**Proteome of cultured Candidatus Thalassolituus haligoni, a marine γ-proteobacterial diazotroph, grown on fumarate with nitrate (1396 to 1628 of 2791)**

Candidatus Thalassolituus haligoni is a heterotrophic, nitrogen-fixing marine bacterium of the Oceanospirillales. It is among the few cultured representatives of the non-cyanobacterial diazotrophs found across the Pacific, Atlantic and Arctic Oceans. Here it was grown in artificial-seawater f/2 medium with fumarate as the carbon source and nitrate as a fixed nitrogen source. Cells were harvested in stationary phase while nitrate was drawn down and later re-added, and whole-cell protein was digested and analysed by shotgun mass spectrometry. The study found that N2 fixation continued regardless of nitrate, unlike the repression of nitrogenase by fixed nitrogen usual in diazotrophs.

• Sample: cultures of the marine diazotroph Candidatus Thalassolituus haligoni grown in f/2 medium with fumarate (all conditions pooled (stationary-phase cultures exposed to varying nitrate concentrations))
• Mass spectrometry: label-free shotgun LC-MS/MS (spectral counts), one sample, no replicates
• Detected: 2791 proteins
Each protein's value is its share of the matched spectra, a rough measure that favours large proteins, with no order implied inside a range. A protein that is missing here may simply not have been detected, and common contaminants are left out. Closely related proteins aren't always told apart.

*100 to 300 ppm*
LSU m3Psi1915 methyltransferase RlmH (peg1002); Octanoate-[acyl-carrier-protein]-protein-N-octanoyltransferase (peg1018); hypothetical protein (peg102); 16S rRNA processing protein RimM (peg1027); tRNA pseudouridine synthase C (EC 4.2.1.70) (peg1031); diguanylate cyclase/phosphodiesterase (GGDEF & EAL domains) with PAS/PAC sensor(s) (peg1037); Excisionase domain protein (peg1052); Chemotaxis protein CheV (EC 2.7.3.-) (peg1063); FIG00487045: hypothetical protein (peg1091); Cell division transporter, ATP-binding protein FtsE (TC 3.A.5.1.1) (peg110); Urea ABC transporter, ATPase protein UrtE (peg1113); Type IV fimbrial biogenesis protein FimT (peg1159); hypothetical protein (peg1161); FxsA protein (peg1176); Heat shock protein 60 family co-chaperone GroES (peg1177); hypothetical protein (peg1196); Glutamate-ammonia-ligase adenylyltransferase (EC 2.7.7.42) (peg122); Cytochrome c2 (peg1245); hypothetical protein (peg125); FIG138056: a glutathione-dependent thiol reductase (peg1262); Probable Phospholipase/Carboxylesterase family (peg1268); Iron binding protein IscA for iron-sulfur cluster assembly (peg1270); Flavoprotein WrbA (peg1291); Type IIA topoisomerase (DNA gyrase/topo II, topoisomerase IV), A subunit (peg1302); Ferric siderophore transport system, periplasmic binding protein TonB (peg1331); 3-hydroxyisobutyryl-CoA hydrolase (EC 3.1.2.4) (peg1334); Sigma factor RpoE negative regulatory protein RseB precursor (peg1341).
TsaB protein, required for threonylcarbamoyladenosine (t(6)A) formation in tRNA (peg1360); tRNA:Cm32/Um32 methyltransferase (peg1367); FIG149030: hypothetical protein (peg1388); FIG138576: 3-oxoacyl-[ACP] synthase (EC 2.3.1.41) (peg14); Histidine triad (HIT) nucleotide-binding protein, cyanobacterial subgroup (peg140); Transcriptional regulator, LysR family (peg1429); NAD kinase (EC 2.7.1.23) (peg1439); FIG005548: transport protein (peg1447); Protein involved in catabolism of external DNA (peg1453); hypothetical protein (peg1477); Hydroxymethylpyrimidine ABC transporter, ATPase component (peg149); Phosphate ABC transporter, periplasmic phosphate-binding protein PstS (TC 3.A.1.7.1) (peg1495); 3-oxoacyl-[acyl-carrier-protein] synthase, KASII (EC 2.3.1.179) (peg1545); Coenzyme PQQ synthesis protein E (peg1559); Dethiobiotin synthetase (EC 6.3.3.3) (peg1565); Alcohol dehydrogenase (EC 1.1.1.1) (peg1571); Sensory box histidine kinase/response regulator (peg1579); Sensor histidine kinase (peg1586); LSU ribosomal protein L35p (peg1594); 4-carboxymuconolactone decarboxylase (EC 4.1.1.44) (peg1633); Putative transport system permease protein (peg1637); hypothetical protein (peg1652); Lipopolysaccharide heptosyltransferase I (EC 2.4.1.-) (peg1660); Flavodoxin reductases (ferredoxin-NADPH reductases) family 1 (peg1663); SOS-response repressor and protease LexA (EC 3.4.21.88) (peg1742); HigA protein (antitoxin to HigB) (peg175); hypothetical protein (peg1751).
3-deoxy-D-manno-octulosonate 8-phosphate phosphatase (EC 3.1.3.45) (peg1768); NADPH dependent preQ0 reductase (EC 1.7.1.13) (peg1778); CRISPR-associated protein, Csy2 family (peg1784); monooxygenase, putative (peg1818); Glutaredoxin 1 (peg1856); ATP-dependent Clp protease adaptor protein ClpS (peg1870); FIG065221: Holliday junction DNA helicase (peg1877); Deacetylases, including yeast histone deacetylase and acetoin utilization protein (peg1903); CDP-diacylglycerol--glycerol-3-phosphate 3-phosphatidyltransferase (EC 2.7.8.5) (peg1907); Oligopeptide ABC transporter, periplasmic oligopeptide-binding protein OppA (TC 3.A.1.5.1) (peg1909); Serine-protein kinase RsbW (EC 2.7.11.1) (peg1929); Ribosomal large subunit pseudouridine synthase A (EC 4.2.1.70) (peg1935); hypothetical protein (peg1938); transcriptional regulator (peg1943); Transcriptional regulator, MerR family (peg1961); Transcriptional repressor, BlaI/MecI family (peg1989); TonB-dependent receptor (peg201); hypothetical protein (peg2013); hypothetical protein (peg2029); hypothetical protein (peg2031); CopG protein (peg2035); General secretion pathway protein M (peg2039); UDP-2,3-diacylglucosamine diphosphatase (EC 3.6.1.54) (peg2063); FIG002473: Protein YcaR in KDO2-Lipid A biosynthesis cluster (peg2065); Agmatine deiminase (EC 3.5.3.12) (peg2075); TRAP-type C4-dicarboxylate transport system, periplasmic component (peg2119); peg2134.
Putative heat shock protein YegD (peg2135); hypothetical protein (peg2158); hypothetical protein (peg2162); Conserved domain protein (peg2163); Putative inner membrane protein (peg2171); hypothetical protein (peg2182); Arsenic resistance protein ArsH (peg2215); CRISPR-associated protein, Cse3 family (peg2229); CRISPR-associated protein, Cas5e family (peg2230); DNA polymerase III delta prime subunit (EC 2.7.7.7) (peg2239); peg224; Response regulator (peg2254); Transcriptional regulator, LysR family (peg2321); hypothetical protein (peg2330); Transcriptional regulator (peg2338); Azoreductase (peg2367); diguanylate cyclase/phosphodiesterase (GGDEF & EAL domains) with PAS/PAC sensor(s) (peg2372); Peptidyl-prolyl cis-trans isomerase PpiC (EC 5.2.1.8) (peg2377); FIG004599: Hypothetical protein (peg2387); conserved protein of unknown function (peg2390); Protein YcgL (peg2391); hypothetical protein (peg2400); tRNA-(ms[2]io[6]A)-hydroxylase (EC 1.-.-.-) (peg2401); FIG023769: Choline transport related protein (peg2406); FIG00445410: hypothetical protein (peg2436); 3-oxoacyl-[acyl-carrier protein] reductase (EC 1.1.1.100) (peg2447); hypothetical protein (peg2453).
Carbonic anhydrase (EC 4.2.1.1) (peg2471); Alpha/beta hydrolase (peg2488); FIG081498: hypothetical protein (peg2491); hypothetical protein (peg2514); hypothetical protein (peg2524); Glucosylglycerol-phosphate phosphatase (EC 3.1.3.69) (peg255); Response regulator NasT (peg2553); Nitrate ABC transporter, nitrate-binding protein (peg2554); Riboflavin synthase eubacterial/eukaryotic (EC 2.5.1.9) (peg2573); Similar to phosphoglycolate phosphatase, clustered with ubiquinone biosynthesis SAM-dependent O-methyltransferase (peg2654); rRNA small subunit methyltransferase I (peg2681); D-alanine--D-alanine ligase (EC 6.3.2.4) (peg2718); UDP-N-acetylmuramoylalanine--D-glutamate ligase (EC 6.3.2.9) (peg2722); hypothetical protein (peg273); Cytochrome B561 (peg2770); ATP-NAD kinase (EC 2.7.1.23) (peg2773); Putative deoxyribonuclease YcfH (peg2791); Translation initiation factor SUI1-related protein (peg2822); Acetyl-CoA hydrolase (EC 3.1.2.1) (peg2826); Xylulose-5-phosphate phosphoketolase (EC 4.1.2.9) (peg2827); Ribosome-binding factor A (peg2831); Capsular polysaccharide synthesis enzyme CpsA, sugar transferase (peg2851); Signal transduction histidine kinase (peg2895); FKBP-type peptidyl-prolyl cis-trans isomerase SlpA (EC 5.2.1.8) (peg2916); Protocatechuate 4,5-dioxygenase beta chain (EC 1.13.11.8) (peg2969); Ureidoglycolate hydrolase (EC 3.5.3.19) (peg298); Protein containing transglutaminase-like domain, putative cysteine protease (peg2982).
V-type ATP synthase subunit D (EC 3.6.3.14) (peg2996); DNA recombination and repair protein RecF (peg3); S-adenosyl-L-methionine dependent methyltransferase, similar to cyclopropane-fatty-acyl-phospholipid synthase (peg3011); Transcriptional regulator, LysR family (peg3013); 3-methyl-2-oxobutanoate hydroxymethyltransferase (EC 2.1.2.11) (peg3033); Methylthioribulose-1-phosphate dehydratase (EC 4.2.1.109) (peg3038); hypothetical protein (peg3059); Regulatory protein RecX (peg3086); C-terminal domain of CinA type S (peg3088); 5-carboxymethyl-2-hydroxymuconate semialdehyde dehydrogenase (EC 1.2.1.60) (peg3096); Probable transmembrane sensor (peg3133); FIG00809136: hypothetical protein (peg3156); Inositol-1-monophosphatase (EC 3.1.3.25) (peg3159); Putative sulfite oxidase subunit YedY (peg3162); Protocatechuate 4,5-dioxygenase alpha chain (EC 1.13.11.8) (peg3167); FIG003879: Predicted amidohydrolase (peg3169); Aspartyl-tRNA(Asn) amidotransferase subunit C (EC 6.3.5.6) @ Glutamyl-tRNA(Gln) amidotransferase subunit C (EC 6.3.5.7) (peg3176); Phosphogluconate repressor HexR, RpiR family (peg3189); hypothetical protein (peg3228); Guanine deaminase (EC 3.5.4.3) (peg325); Electron transport complex protein RnfC (peg3269); TRAP-type C4-dicarboxylate transport system, periplasmic component (peg3274); Molybdopterin biosynthesis protein MoeA (peg3294); hypothetical protein (peg3392); hypothetical protein (peg3439); Transcriptional regulator, TetR family (peg3447); Glutamine synthetase type I (EC 6.3.1.2) (peg3511).
Putative uncharacterized protein ydbL, may be related to amine metabolism (peg354); Aromatic hydrocarbon utilization transcriptional regulator CatR (LysR family) (peg3562); Ferredoxin (peg3565); CBS domain protein (peg3586); Catechol 2,3-dioxygenase (EC 1.13.11.2) (peg3592); Catechol 2,3-dioxygenase (EC 1.13.11.2) (peg3602); Aldehyde dehydrogenase (EC 1.2.1.3) (peg3645); hypothetical protein (peg3678); Oxidoreductase (peg3680); ABC-type sugar transport system, periplasmic component (peg3688); 4-Hydroxy-2-oxoglutarate aldolase (EC 4.1.3.16) @ 2-dehydro-3-deoxyphosphogluconate aldolase (EC 4.1.2.14) (peg3689); Dihydroorotase (EC 3.5.2.3) (peg369); Ribonuclease PH (EC 2.7.7.56) (peg3707); Predicted signal transduction protein (peg3735); tRNA (guanosine(18)-2'-O)-methyltransferase (EC 2.1.1.34) (peg3746); Ethanolamine ammonia-lyase light chain (EC 4.3.1.7) (peg3763); type IV pili signal transduction protein PilI (peg378); Nucleoside 5-triphosphatase RdgB (dHAPTP, dITP, XTP-specific) (EC 3.6.1.15) (peg3794); Radical SAM family enzyme, similar to coproporphyrinogen III oxidase, oxygen-independent, clustered with nucleoside-triphosphatase RdgB (peg3796); Aldehyde dehydrogenase (EC 1.2.1.3) (peg3799); Predicted nucleotide-binding protein (peg3807); RND efflux membrane fusion protein (peg3821); Gll1843 protein (peg3861); Lipid A biosynthesis lauroyl acyltransferase (EC 2.3.1.-) (peg3940); Acetylornithine deacetylase (EC 3.5.1.16) (peg3945); FIG00722284: hypothetical protein (peg3949); Phosphoserine phosphatase (EC 3.1.3.3) (peg3959).
Iron-regulated protein A precursor (peg3960); RND efflux system, inner membrane transporter CmeB (peg3977); NAD(P)H-flavin reductase (EC 1.5.1.29) (EC 1.16.1.3) (peg3985); diguanylate cyclase/phosphodiesterase (GGDEF & EAL domains) with PAS/PAC sensor(s) (peg399); ATP synthase F0 sector subunit c (peg4006); P-hydroxybenzoate hydroxylase (EC 1.14.13.2) (peg410); Coproporphyrinogen III oxidase, aerobic (EC 1.3.3.3) (peg46); Phenylacetate degradation enoyl-CoA hydratase PaaB (EC 4.2.1.17) (peg463); Salicylate hydroxylase (EC 1.14.13.1) (peg490); Bll6421 protein (peg495); ATP-dependent DNA helicase RecG-related protein (peg502); FIG045374: Type II restriction enzyme, methylase subunit YeeA (peg503); Acetoacetyl-CoA synthetase (EC 6.2.1.16) (peg530); 3-ketoacyl-CoA thiolase (EC 2.3.1.16) @ Acetyl-CoA acetyltransferase (EC 2.3.1.9) (peg531); FIG067310: hypothetical protein (peg545); 3-phenylpropionate dioxygenase, alpha subunit (EC 1.14.12.19) (peg576); Feruloyl-CoA synthetase (peg582); hypothetical protein (peg598); Transcriptional regulator, LysR family (peg607); Membrane fusion protein of RND family multidrug efflux pump (peg617); Cobalt-zinc-cadmium resistance protein (peg621); Transcriptional regulator, MarR family (peg631); Putative hemolysin (peg640); ABC transporter involved in cytochrome c biogenesis, ATPase component CcmA (peg647); Cytochrome c heme lyase subunit CcmF (peg652); Lysyl-lysine 2,3-aminomutase (peg682); Putative cytoplasmic protein ,probably associated with Glutathione-regulated potassium-efflux (peg70).
Epoxyqueuosine (oQ) reductase QueG (peg712); hypothetical protein (peg73); ADP-ribose pyrophosphatase (EC 3.6.1.13) (peg731); Transcriptional regulator, AraC family (peg732); Hypothetical ATP-binding protein UPF0042, contains P-loop (peg738); putative racemase (peg771); 3-oxoacyl-[acyl-carrier protein] reductase (EC 1.1.1.100) (peg801); 2,4-dihydroxyhept-2-ene-1,7-dioic acid aldolase (EC 4.1.2.n4) (peg816); Zinc ABC transporter, ATP-binding protein ZnuC (peg82); hypothetical protein (peg870); diguanylate cyclase/phosphodiesterase (GGDEF & EAL domains) with PAS/PAC sensor(s) (peg872); Acetate permease ActP (cation/acetate symporter) (peg876); 3',5'-cyclic-nucleotide phosphodiesterase (EC 3.1.4.17) (peg89); DNA polymerase III delta subunit (EC 2.7.7.7) (peg949); 5-oxoprolinase (EC 3.5.2.9) (peg953); hypothetical protein (peg97); hypothetical protein (peg993).